**Alkyldihydroxyacetonephosphate synthase (ads-1), Caenorhabditis elegans**

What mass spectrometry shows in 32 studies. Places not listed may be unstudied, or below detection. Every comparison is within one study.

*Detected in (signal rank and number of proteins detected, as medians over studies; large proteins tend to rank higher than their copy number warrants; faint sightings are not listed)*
  intestine; rank 140 of 2100 (1 study)
  gravid adult; rank 220 of 3400 (1 study)
  whole body; rank 400 of 4900 (10 studies, middle half 320 to 630)
  larva; rank 360 of 3300 (1 study)
  L4 larva; rank 480 of 3800 (2 studies, 410 to 550)
  whole body (Caenorhabditis elegans with Salmonella enterica); rank 150 of 320 (1 study)
  whole animal; rank 610 of 4700 (4 studies, 430 to 740)
  young adult; rank 490 of 3000 (4 studies, 190 to 1700)
  whole organism; rank 730 of 4100 (6 studies, 530 to 850)
  dauer larva; rank 750 of 3100 (1 study)
  adult worm; rank 660 of 2100 (1 study)
  gonad; rank 950 of 2500 (1 study)
  whole worm; rank 780 of 1400 (1 study)

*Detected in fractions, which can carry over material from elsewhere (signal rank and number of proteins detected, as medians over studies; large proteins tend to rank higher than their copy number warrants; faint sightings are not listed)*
  L4 larva, mitochondria; rank 140 of 5900 (1 study)
  whole animal, polysomes; rank 300 of 2900 (1 study)
  whole-animal lysate, soluble fraction; rank 430 of 4000 (1 study)
  whole-animal lysate, insoluble fraction; rank 410 of 2700 (1 study)
  whole animal, insoluble fraction; rank 570 of 3900 (1 study)

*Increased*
  whole daf-2(e1370) mutant Caenorhabditis elegans larvae | L3 larvae (exiting dauer) vs dauer larvae | 3.1x (n=3)
  insoluble fraction of lysate from non-synchronized hsp-17 deletion Caenorhabditis elegans heated at 37 °C | added Sip1 vs no added chaperone | 2.4x (n=4)

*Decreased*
  single whole adult Caenorhabditis elegans worms | adult day 10 vs adult day 1 | 1.6x (n=10)
  insoluble protein aggregates from Caenorhabditis elegans | day 6 vs day 0, wild type | 1.9x (n=3)
  whole adult C. elegans worms | day 5 vs day 1 of adulthood, wild type | 3.2x (n=4)
  whole adult C. elegans worms | day 15 vs day 1 of adulthood, wild type | 2.1x (n=4)
  whole adult C. elegans worms | daf-2(e1370) vs wild type, both at day 15 of adulthood | 1.7x (n=4)
  whole adult Caenorhabditis elegans worms fed E. coli HT115 | adult day 12 vs adult day 2, both control RNAi | 2x (n=5)

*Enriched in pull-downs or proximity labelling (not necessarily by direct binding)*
  immunoprecipitates from wild-type Caenorhabditis elegans at day 5 of adulthood | anti-Lys48-linked polyubiquitin IP vs anti-FLAG control IP | 5.7x (n=3)

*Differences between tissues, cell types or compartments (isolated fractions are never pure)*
  Caenorhabditis elegans | gonad vs intestine, single-worm tissue | 35x lower (n=6)
  Caenorhabditis elegans | gonad vs intestine, tissue pooled from five worms | 42x lower (n=4)
  Caenorhabditis elegans | gonad vs intestine | 330x lower (n=3)